## NKRF – NF-kappa-B-repressing factor in Homo sapiens (entries 1 to 294 of 589)

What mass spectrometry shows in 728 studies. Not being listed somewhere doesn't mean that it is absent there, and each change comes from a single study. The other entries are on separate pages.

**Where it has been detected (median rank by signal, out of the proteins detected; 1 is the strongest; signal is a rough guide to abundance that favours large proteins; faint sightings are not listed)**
- BT-20 cells  no. 450 of 8100 (1 study)
- KBM-7 cells  no. 520 of 7500 (1 study)
- LM2 cells  no. 540 of 7400 (1 study)
- NCI-H1568 cells  no. 630 of 7200 (1 study)
- Flp-In T-REx 293 cells  no. 700 of 8300 (1 study)
- tumor pericytes  no. 620 of 5600 (1 study)
- HEK293T cells (Homo sapiens with Severe acute respiratory syndrome coronavirus 2)  no. 610 of 5200 (1 study)
- osteosarcoma cells  no. 730 of 7100 (1 study)
- HaCaT cells (Homo sapiens with Human alphaherpesvirus 1)  no. 690 of 5800 (1 study)
- MEL202 R625G-DEG cells  no. 820 of 7900 (1 study)
- K029A cells  no. 760 of 6600 (1 study)
- HEK293 Flp-In cells  no. 870 of 8400 (1 study)
- giant cell tumor of bone cells  no. 830 of 7000 (1 study)
- T2 cells  no. 690 of 4700 (1 study)
- T-ALL cells  no. 880 of 7500 (1 study)
- SNU-C5 cells (Homo sapiens with Escherichia coli)  no. 1100 of 9100 (1 study)
- OMM2.3 cells  no. 660 of 3300 (1 study)
- BT-549 cells  no. 960 of 7000 (3 studies, 500 to 2100)
- SNU-C5 cells  no. 1000 of 8000 (1 study)
- CHP-212 cells  no. 540 of 1900 (1 study)
- KYSE-270 cells  no. 1100 of 8300 (1 study)
- 293T cells (Homo sapiens with Severe acute respiratory syndrome coronavirus 2)  no. 1100 of 7600 (1 study)
- RC-K8 cells  no. 1100 of 7800 (1 study)
- HCCLM3 cells  no. 990 of 5800 (1 study)
- epidermis of skin equivalent  no. 790 of 3700 (1 study)
- N/TERT-1 keratinocytes  no. 1100 of 6900 (1 study)
- T-REx-293 cells  no. 1100 of 7100 (2 studies, 900 to 1300)
- A549-ACE2 cells (Homo sapiens with Severe acute respiratory syndrome coronavirus 2)  no. 1000 of 5700 (3 studies, 680 to 1300)
- KM12L4a cells  no. 1000 of 5600 (1 study)
- HT-1080 cells  no. 1300 of 8200 (3 studies, 1100 to 1300)
- cervical squamous cell carcinoma cells  no. 1100 of 6300 (1 study)
- SNU-423 cells  no. 1200 of 6600 (1 study)
- SIG-M5 cells  no. 1100 of 5800 (1 study)
- UM-UC-3 cells  no. 1000 of 5200 (1 study)
- A549-ACE2 cells  no. 1100 of 5700 (3 studies, 790 to 1300)
- GSC456 glioblastoma stem cells  no. 1200 of 7000 (1 study)
- 293T cells  no. 1100 of 5400 (2 studies, 1000 to 1100)
- SF188 cells  no. 780 of 2800 (1 study)
- HAP1 cells  no. 1200 of 7000 (12 studies, middle half 1000 to 1500)
- U937 cells  no. 1100 of 5400 (6 studies, 690 to 2500)
- fibroblasts (Homo sapiens with Human betaherpesvirus 5)  no. 1200 of 6900 (1 study)
- A549-hACE2 cells (Homo sapiens with Severe acute respiratory syndrome coronavirus 2)  no. 1200 of 6700 (1 study)
- CHME3 cells  no. 930 of 3800 (1 study)
- NCI-H929 cells  no. 1400 of 8500 (1 study)
- MCF7 and T47D cells  no. 1300 of 7400 (1 study)
- SEM cells  no. 1400 of 8100 (1 study)
- SK-MEL-28 cells  no. 1600 of 11000 (1 study)
- TIG-3 cells  no. 1300 of 6700 (1 study)
- cancer cell lines  no. 1300 of 6900 (2 studies, 1200 to 1400)
- HD-MB03 cells  no. 1100 of 4300 (2 studies, 500 to 1600)
- A549-ACE2 cells (Homo sapiens with Severe acute respiratory syndrome-related coronavirus)  no. 1200 of 5700 (1 study)
- A549-hACE2 cells  no. 1300 of 6700 (1 study)
- LS180 cells  no. 1700 of 11000 (1 study)
- OCI-Ly1 cells  no. 1500 of 7900 (1 study)
- OCI cells  no. 880 of 2900 (1 study)
- 1BR3-hTERT cells  no. 1400 of 7400 (1 study)
- U1 cells (Homo sapiens with Human immunodeficiency virus 1)  no. 1300 of 6400 (1 study)
- bone marrow mesenchymal stem cells  no. 1400 of 7100 (1 study)
- KMS-34 cells  no. 1100 of 4700 (1 study)
- prostate cancer cells  no. 1500 of 8400 (2 studies, 930 to 2100)
- kidney tubular epithelial cells  no. 1600 of 9200 (1 study)
- PL-21 cells  no. 1300 of 5700 (1 study)
- luminal progenitor cells  no. 1300 of 5800 (1 study)
- cultured cancer cells  no. 1500 of 8300 (1 study)
- A549 cells (Homo sapiens with Severe acute respiratory syndrome coronavirus 2)  no. 1300 of 6000 (2 studies, 990 to 1600)
- HK-2 cells (Homo sapiens with Severe acute respiratory syndrome coronavirus 2)  no. 1100 of 4300 (1 study)
- PLB-985 cells  no. 1300 of 5900 (1 study)
- A549 cells (Homo sapiens with Simian adenovirus Y25 with Severe acute respiratory syndrome coronavirus 2)  no. 1400 of 6400 (1 study)
- JJN-3 cells  no. 1600 of 8400 (1 study)
- ARPE-19 cells  no. 1600 of 8300 (1 study)
- OCI-AML5 cells  no. 1300 of 5900 (1 study)
- OVCAR-8 cells  no. 1400 of 6600 (1 study)
- Panc 10.05 cells  no. 1300 of 5500 (1 study)
- HFFF-TERT fibroblasts (Homo sapiens with Human betaherpesvirus 5)  no. 1400 of 7000 (2 studies, 1400 to 1500)
- HEK293T cells  no. 1300 of 5300 (45 studies, middle half 920 to 1900)
- SW620 cells  no. 1400 of 6500 (5 studies, 900 to 1900)
- LS1034 cells  no. 1500 of 7900 (1 study)
- THP-1 macrophages (Homo sapiens with Vaccinia virus)  no. 1500 of 7200 (1 study)
- Huh1 cells  no. 1300 of 5900 (2 studies, 1100 to 1600)
- HEK293T cells (Homo sapiens with Human immunodeficiency virus 2)  no. 520 of 890 (1 study)
- OCI-AML2 cells  no. 1300 of 5200 (2 studies, 1200 to 1300)
- SD-1 cells  no. 1300 of 5700 (1 study)
- HEL92.1.7 cells  no. 1400 of 5800 (1 study)
- MDA-MB-231-LM2 cells  no. 1300 of 5600 (1 study)
- A431 cells  no. 1600 of 8000 (2 studies, 1200 to 2000)
- Hep3B2.1-7 cells  no. 1500 of 6600 (1 study)
- Flp-In 293 cells  no. 1600 of 7700 (1 study)
- HEK293T cells (Homo sapiens with Human immunodeficiency virus 1)  no. 540 of 880 (1 study)
- ME-1 cells  no. 1400 of 5800 (1 study)
- A549 cells (Homo sapiens with Human adenovirus C serotype 5)  no. 1400 of 5600 (1 study)
- A549 cells (Homo sapiens with Influenza A virus)  no. 1500 of 7100 (4 studies, 980 to 2200)
- MDA-MB-468 cells  no. 1400 of 5600 (5 studies, 1000 to 2000)
- Huh7 cells (Homo sapiens with MERS coronavirus)  no. 1500 of 6900 (1 study)
- SKM-1 cells  no. 1400 of 6000 (1 study)
- UT-7 cells  no. 1400 of 5900 (1 study)
- NCI-H1975 cells  no. 1400 of 5500 (2 studies, 840 to 2000)
- BLM cells  no. 1700 of 7700 (1 study)
- HL-60 cells  no. 1400 of 5500 (4 studies, 1000 to 2400)
- SET-2 cells  no. 1500 of 5900 (1 study)
- ovarian clear cell carcinoma cells  no. 1500 of 6100 (1 study)
- cultured breast cell line  no. 1600 of 6900 (1 study)
- EOL-1 cells  no. 1500 of 5900 (1 study)
- JeKo-1 cells  no. 1400 of 5500 (1 study)
- Mono-Mac-6 cells  no. 1500 of 6000 (1 study)
- RS4;11 cells  no. 1500 of 5800 (1 study)
- gastric cancer cell lines  no. 1700 of 7500 (1 study)
- colorectal cancer organoids  no. 1600 of 6200 (3 studies, 1100 to 4100)
- VL-17A cells  no. 1600 of 6100 (1 study)
- MM6 cells  no. 1600 of 5900 (1 study)
- GP2d cells  no. 1600 of 6200 (1 study)
- SW480 cells  no. 1700 of 6700 (8 studies, middle half 1500 to 2200)
- Kasumi-1 cells  no. 1400 of 4500 (3 studies, 1300 to 2200)
- LNCaP AI cells  no. 1700 of 6700 (1 study)
- D283 Med cells  no. 2000 of 9600 (1 study)
- Ewing sarcoma xenograft tumors (Homo sapiens with Mus musculus)  no. 1600 of 5600 (1 study)
- HEK293 cells  no. 1600 of 6100 (43 studies, middle half 1200 to 1800)
- iPSC-derived neural cells  no. 1900 of 8300 (1 study)
- SK-N-BE(2) cells (Homo sapiens with Human alphaherpesvirus 3)  no. 1600 of 5600 (1 study)
- OCI-AML3 cells  no. 1400 of 4300 (3 studies, 1300 to 2800)
- glioblastoma cells  no. 1800 of 7200 (3 studies, 1100 to 6100)
- MDA-MB-435 cells  no. 960 of 2000 (1 study)
- A549 cells  no. 1700 of 6500 (23 studies, middle half 1300 to 2500)
- MIA PaCa-2 cells  no. 1700 of 6100 (9 studies, middle half 1400 to 1900)
- valve interstitial cells  no. 1900 of 7600 (1 study)
- K562 cells  no. 1700 of 6000 (22 studies, middle half 990 to 2400)
- acute myeloid leukemia cells  no. 1400 of 4300 (1 study)
- Caco-2 cells  no. 1800 of 7100 (2 studies, 1200 to 2500)
- NB1 cells  no. 2000 of 8300 (2 studies, 1100 to 2900)
- TEX cells  no. 1800 of 6800 (1 study)
- A375R cells  no. 1700 of 5600 (1 study)
- HT-29 cells  no. 1900 of 7100 (6 studies, 740 to 2500)
- ML-2 cells  no. 1700 of 5800 (1 study)
- prostate cancer organoids  no. 1900 of 7100 (1 study)
- SK-MEL-147 cells  no. 2000 of 8000 (1 study)
- PSN1 cells  no. 2100 of 8900 (1 study)
- AC16 cells (Homo sapiens with Severe acute respiratory syndrome coronavirus 2)  no. 1500 of 4400 (1 study)
- T cells  no. 1600 of 5100 (3 studies, 1400 to 2600)
- osteoblasts  no. 1900 of 7100 (1 study)
- Huh7 cells (Homo sapiens with Severe acute respiratory syndrome coronavirus 2)  no. 1800 of 5900 (2 studies, 1700 to 1900)
- RPMI-8226 cells  no. 1800 of 6200 (2 studies, 1100 to 2500)
- RKO cells  no. 1700 of 5600 (8 studies, middle half 1300 to 2000)
- HaCaT cells  no. 2100 of 8400 (3 studies, 720 to 2300)
- MD55A3 cells  no. 2100 of 7700 (1 study)
- SK-N-BE(2) cells  no. 1900 of 6600 (2 studies, 1300 to 2500)
- NB4 cells  no. 1600 of 4900 (2 studies, 1200 to 2100)
- H460 cells  no. 1600 of 4800 (2 studies, 1400 to 1800)
- mesenchymal stem cells  no. 2000 of 6900 (2 studies, 1400 to 2600)
- SCaBER cells  no. 1700 of 5400 (1 study)
- hTERT RPE-1 cells  no. 2000 of 7100 (3 studies, 2000 to 2600)
- KG-1a cells  no. 1900 of 6000 (1 study)
- KM12 cells  no. 1800 of 5500 (2 studies, 970 to 2600)
- 143B cells  no. 1600 of 4500 (1 study)
- HCT116 cells  no. 1800 of 5400 (32 studies, middle half 1600 to 2200)
- OPM-2 cells  no. 2200 of 8100 (1 study)
- SW480 and SW620 cells  no. 1500 of 3700 (1 study)
- urothelial cells  no. 2100 of 7500 (1 study)
- embryoid bodies  no. 2100 of 7200 (1 study)
- A375 cells  no. 1900 of 6000 (13 studies, middle half 1500 to 2100)
- HUVEC-CS cells  no. 1900 of 5900 (1 study)
- SK-BR-3 cells  no. 1900 of 5700 (2 studies, 1600 to 2100)
- fibroblasts (Homo sapiens with human cytomegalovirus)  no. 2000 of 6600 (1 study)
- Ramos cells  no. 1800 of 5500 (4 studies, 1400 to 2000)
- THP-1 cells  no. 1900 of 5900 (12 studies, middle half 1600 to 2200)
- SH-SY5Y cells  no. 2200 of 7500 (11 studies, middle half 1600 to 2800)
- CD8+ CAR-T cells  no. 2000 of 6400 (1 study)
- HPAF-II cells  no. 1800 of 4900 (1 study)
- MDA-MB-231 cells  no. 1800 of 5100 (27 studies, middle half 1100 to 2700)
- EA.hy926 cells  no. 2200 of 7900 (2 studies, 2000 to 2400)
- OVCAR-3 cells  no. 2300 of 8700 (2 studies, 2300 to 2400)
- urothelial cells (Homo sapiens with BK polyomavirus)  no. 2200 of 7500 (1 study)
- WM239A cells  no. 2100 of 7200 (1 study)
- MCF10A cells  no. 2200 of 7200 (5 studies, 1700 to 2600)
- MCF-7 cells  no. 2000 of 6400 (21 studies, middle half 1200 to 2300)
- Huh7 cells  no. 2200 of 7400 (9 studies, middle half 1800 to 2400)
- glioma stem cells  no. 2400 of 8500 (2 studies, 900 to 3800)
- SU.86.86 cells  no. 2300 of 7900 (1 study)
- T47D cells  no. 2000 of 6200 (2 studies, 1900 to 2200)
- renal proximal tubular epithelial cells  no. 2200 of 7500 (1 study)
- mesangial cells  no. 2200 of 6800 (1 study)
- embryonic stem cells  no. 2200 of 7200 (5 studies, 1900 to 4000)
- HFFF2 cells (Homo sapiens with Human betaherpesvirus 5)  no. 2200 of 6800 (1 study)
- Jurkat cells  no. 2100 of 6500 (14 studies, middle half 1600 to 2500)
- QBI-293 cells  no. 2200 of 7000 (1 study)
- Calu-3 cells (Homo sapiens with Severe acute respiratory syndrome coronavirus 2)  no. 2300 of 7400 (3 studies, 1600 to 4200)
- skeletal muscle fibers  no. 1500 of 3200 (1 study)
- MFM223 and MDA-MB-231 cells  no. 2200 of 6900 (1 study)
- AsPC-1 cells  no. 1900 of 5300 (2 studies, 1700 to 2200)
- renal proximal tubular epithelial cells (Homo sapiens with BK polyomavirus)  no. 2300 of 7500 (1 study)
- bone marrow plasma cells  no. 2100 of 5900 (1 study)
- Panc-1 cells  no. 2200 of 6600 (5 studies, 1100 to 2600)
- SiHa cells (Homo sapiens with Human papillomavirus type 16)  no. 1700 of 3900 (1 study)
- KG-1 cells  no. 2100 of 6000 (1 study)
- HSC-6 cells  no. 1500 of 3200 (1 study)
- head and neck squamous cell carcinoma tumor  no. 2600 of 9200 (1 study)
- CD4+ T cells  no. 2400 of 7700 (2 studies, 930 to 3900)
- CD34+ hematopoietic stem/progenitor cells  no. 2300 of 7000 (1 study)
- A673 cells  no. 2100 of 5900 (2 studies, 1400 to 2800)
- urothelial tumoroids  no. 1700 of 3800 (1 study)
- hematopoietic stem cells  no. 1600 of 3500 (1 study)
- MelJuSo cells  no. 1900 of 5000 (2 studies, 1800 to 2100)
- lymphoma cell lines  no. 2600 of 9100 (1 study)
- NIH:OVCAR-3 cells  no. 1900 of 4900 (1 study)
- iPSC-derived dopaminergic neurons  no. 2600 of 8800 (1 study)
- PEO1 cells  no. 2200 of 6300 (1 study)
- Ishikawa cells  no. 2300 of 6800 (1 study)
- Hs 578T cells  no. 2100 of 5600 (2 studies, 1600 to 2500)
- SKOV3-IP1 cells  no. 2200 of 6300 (1 study)
- SUM159PT cells  no. 2100 of 5600 (5 studies, 710 to 2600)
- 22Rv1 cells  no. 2000 of 5100 (8 studies, middle half 1400 to 2800)
- 1321N1 cells  no. 2900 of 11000 (1 study)
- MM.1S cells  no. 2100 of 5400 (7 studies, 890 to 3000)
- HEK293A cells  no. 1900 of 4400 (1 study)
- pancreatic cancer cells  no. 2200 of 6300 (3 studies)
- LP-1 cells  no. 2500 of 8100 (1 study)
- SaOS-2 cells  no. 2100 of 5400 (2 studies, 1200 to 3000)
- A431/CCKBR cells  no. 1700 of 3500 (1 study)
- imBMEP-A cells  no. 1700 of 3500 (1 study)
- fibroblasts  no. 2500 of 7300 (3 studies, 2000 to 2800)
- SNU-387 cells  no. 2300 of 6300 (2 studies, 1900 to 2700)
- foreskin fibroblasts  no. 2500 of 7200 (1 study)
- HPNE cells  no. 2100 of 4900 (1 study)
- HFFF-TERT fibroblasts (Homo sapiens with Vaccinia virus)  no. 2400 of 6900 (2 studies, 1600 to 3300)
- Huh7 cells (Homo sapiens with SARS coronavirus)  no. 2400 of 6500 (1 study)
- Purkinje cells  no. 1700 of 3400 (1 study)
- Huh7 xenograft tumor (Homo sapiens with Mus musculus)  no. 2000 of 4400 (1 study)
- trophoblast stem cells  no. 2100 of 5200 (2 studies, 2000 to 2300)
- THP-1 cells (Homo sapiens with Semliki Forest virus)  no. 2100 of 4900 (1 study)
- TT cells  no. 2700 of 8100 (1 study)
- A549 cells (Homo sapiens with Influenza B virus)  no. 2200 of 5300 (1 study)
- RD cells  no. 2700 of 7700 (2 studies, 2300 to 3000)
- neuroblastoma cells  no. 1900 of 3800 (1 study)
- HPAC cells  no. 2400 of 6100 (1 study)
- cancer-associated fibroblasts  no. 2500 of 6700 (2 studies, 1800 to 3100)
- AMO-1 cells  no. 1900 of 3900 (2 studies, 1100 to 2700)
- U251 cells  no. 2500 of 6600 (2 studies, 1700 to 3300)
- Caco-2 cells (Homo sapiens with Severe acute respiratory syndrome coronavirus 2)  no. 2200 of 5200 (3 studies, 1400 to 2500)
- MOLT-4 cells  no. 2300 of 5600 (2 studies, 2200 to 2400)
- HFFF-TERT fibroblasts  no. 2500 of 6900 (2 studies, 1700 to 3400)
- NCI-H292 cells  no. 2400 of 6000 (1 study)
- H441 cells  no. 2700 of 7600 (3 studies, 1400 to 3200)
- RCC4 cells  no. 2400 of 6300 (1 study)
- SK-MEL-2 cells  no. 2500 of 6600 (1 study)
- PC-3 cells  no. 2500 of 6400 (9 studies, middle half 2000 to 2800)
- MV4-11 cells  no. 2500 of 6300 (6 studies, 1400 to 3600)
- OECM-1 cells  no. 2500 of 6700 (1 study)
- Caki-1 cells  no. 1800 of 3400 (1 study)
- U2OS cells  no. 2500 of 6600 (13 studies, middle half 1500 to 3300)
- EBC-1 cells  no. 2600 of 7100 (1 study)
- induced neurons  no. 2800 of 7600 (3 studies, 490 to 4000)
- IGROV1 cells  no. 2300 of 5200 (1 study)
- iPSC-derived cardiomyocytes  no. 2900 of 8600 (2 studies, 2400 to 3500)
- KM12C cells  no. 2600 of 6800 (1 study)
- KCNR cells  no. 3000 of 8700 (1 study)
- DLD-1 cells  no. 2100 of 4200 (8 studies, middle half 1800 to 2500)
- trophectoderm-like cells  no. 3000 of 8600 (1 study)
- SCC13 cells  no. 2100 of 4400 (1 study)
- COR-L24 cells  no. 3000 of 8500 (1 study)
- A-498 cells  no. 2800 of 7400 (1 study)
- fibroblasts (Homo sapiens with Murine respirovirus)  no. 2800 of 7300 (1 study)
- dermal microvascular endothelial cells  no. 2600 of 6700 (2 studies, 2500 to 2800)
- Capan-2 cells  no. 2300 of 4900 (1 study)
- colon organoids  no. 2800 of 7500 (1 study)
- MOLM-13 cells  no. 2500 of 5800 (3 studies, 1600 to 2900)
- HepG2 cells  no. 2700 of 7000 (16 studies, middle half 2000 to 3100)
- iPSC-derived neuronal cells  no. 2900 of 7600 (1 study)
- DKFZ-BT66 cells  no. 2500 of 5700 (1 study)
- pancreatic neuroendocrine neoplasm  no. 2800 of 7000 (1 study)
- BE(2)-C cells  no. 2500 of 5400 (2 studies, 2300 to 2700)
- HMC3 cells  no. 3000 of 8100 (2 studies, 2900 to 3200)
- MRC-5 cells  no. 2000 of 3500 (1 study)
- cortical organoids  no. 2600 of 6100 (1 study)
- OV231 cells  no. 2900 of 7200 (1 study)
- KM12SM cells  no. 2800 of 6700 (1 study)
- THP-1 macrophages  no. 2500 of 5500 (6 studies, 1600 to 3500)
- Merkel cell carcinoma xenograft tumor (Homo sapiens with Mus musculus)  no. 3500 of 11000 (1 study)
- NALM-6 cells  no. 3100 of 8100 (1 study)
- prefrontal cortex  no. 3200 of 8500 (1 study)
- NCI-H23 cells  no. 2700 of 6100 (2 studies, 2300 to 3000)
- HFFF2 cells  no. 2800 of 6700 (1 study)
- breast  no. 2700 of 5900 (1 study)
- JHOC-5 cells  no. 2900 of 6900 (2 studies, 2400 to 3300)
- AML cells  no. 2700 of 6000 (3 studies, 2200 to 3800)
- Ewing sarcoma cells  no. 3000 of 7300 (1 study)
- HCT-15 cells  no. 2600 of 5400 (1 study)
- H9 embryonic stem cells  no. 2400 of 4600 (1 study)
- neurons  no. 2700 of 5800 (1 study)
- iPSC-derived astrocytes (Homo sapiens with JC polyomavirus)  no. 3100 of 7600 (1 study)
- astrocytes (Homo sapiens with Human immunodeficiency virus 1 with Severe acute respiratory syndrome coronavirus 2)  no. 2700 of 5600 (1 study)
- OMM2.5 cells  no. 2100 of 3400 (1 study)
- dentate gyrus  no. 2500 of 4900 (1 study)
- DKFZ-BT40 cells  no. 2700 of 5600 (1 study)
- induced pluripotent stem cells  no. 3200 of 7800 (12 studies, middle half 2900 to 4000)
- HPB-ALL cells  no. 2000 of 3200 (1 study)
- bladder cancer cell lines  no. 2500 of 4900 (1 study)